# Serum polar organic acids and sugars of children in Burkina Faso during Plasmodium falciparum infection, LC-MS

Children from a malaria-endemic district of Burkina Faso were sampled once blood-stage Plasmodium falciparum infection had appeared, having first been sampled while uninfected. The serum was analysed for small polar metabolites, including sugars, sugar acids and organic acids, on an untargeted LC-MS/MS platform.

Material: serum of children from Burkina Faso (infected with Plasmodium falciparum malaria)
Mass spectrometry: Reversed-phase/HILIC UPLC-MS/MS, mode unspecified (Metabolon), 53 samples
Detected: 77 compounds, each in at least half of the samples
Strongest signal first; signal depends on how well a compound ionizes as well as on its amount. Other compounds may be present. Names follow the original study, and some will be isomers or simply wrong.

rank,metabolite,found_in
1,Lactic acid,53/53
2,Glucose,53/53
3,Threonic acid,53/53
4,Erythronic acid (tentative),53/53
5,2-Oxoglutaric acid,53/53
6,Glyceric acid,53/53
7,Succinic acid,53/53
8,2-Hydroxyisovaleric acid,53/53
9,2-Hydroxybutyric acid or 2-Hydroxyisobutyric acid,53/53
10,Fructose,53/53
11,Xanthine,53/53
12,myo-Inositol,53/53
13,N-Acetylserine,53/53
14,N-Acetylalanine,53/53
15,Ribulonic acid or Xylulonic acid or Lyxonic acid (tentative),53/53
16,Pyruvic acid,53/53
17,Methylmalonic acid,53/53
18,Ribonic acid,53/53
19,3-Hydroxy-3-methylglutaric acid,53/53
20,Gluconic acid,53/53
21,Arabonic acid or Xylonic acid,53/53
22,"2,3-Dihydroxybutyric acid",53/53
23,3-Hydroxybutyric acid,53/53
24,3-Hydroxyisobutyric acid,53/53
25,Mannose,53/53
26,Ethylmalonic acid,53/53
27,"3,4-Dihydroxybutyric acid",53/53
28,Glucuronic acid,53/53
29,Gulonic acid (tentative),53/53
30,Mannonic acid (tentative),53/53
31,Fumaric acid,53/53
32,Orotic acid,53/53
33,LPA 20:4,53/53
34,Allantoin,53/53
35,alpha-Ketoglutaramate (tentative),53/53
36,Salicylic acid,53/53
37,Maleic acid,53/53
38,2-Keto-3-deoxygluconic acid,53/53
39,Mannitol or Sorbitol,53/53
40,Arabitol or Xylitol,53/53
41,Dihydroorotic acid,53/53
42,LPA 18:2 (tentative),53/53
43,Galactonic acid,49/53
44,Maltose,53/53
45,Glutaric acid,53/53
46,Quinic acid,50/53
47,Erythritol,53/53
48,Orotidine,53/53
49,2-Hydroxyphenylacetic acid,51/53
50,3-Hydroxyadipic acid (tentative),53/53
51,3-Methylglutaconic acid,53/53
52,Phenylpyruvic acid,53/53
53,Methylsuccinic acid,53/53
54,Ribose,53/53
55,Salicyluric acid,53/53
56,Arabinose,50/53
57,2-Hydroxyheptanoic acid (tentative),53/53
58,2-Isopropylmalic acid,52/53
59,LPA 18:1,53/53
60,"2,3-Dihydroxyisovaleric acid",53/53
61,Gentisic acid,48/53
62,Hydantoin-5-propionic acid,53/53
63,Ribitol,53/53
64,Sebacic acid,53/53
65,LPA 16:0,52/53
66,Suberic acid,53/53
67,Xylose,50/53
68,3-Hydroxysebacic acid,51/53
69,Uracil,51/53
70,Cysteic acid,53/53
71,FA 7:1;DC (tentative),32/53
72,Glycerophosphoglycerol,53/53
73,Homocitrulline,43/53
74,3-Methyladipic acid,34/53
75,Perfluorooctanesulfonic acid,44/53
76,Pimelic acid,34/53
77,1-Methyluric acid,34/53

Lactic acid and glucose dominate, and the next most abundant compounds are the sugar acids threonic and erythronic acid, the citric acid cycle intermediate 2-oxoglutarate, glyceric acid and succinate. Serum lactate can rise in malaria through parasite glycolysis and host tissue hypoxia.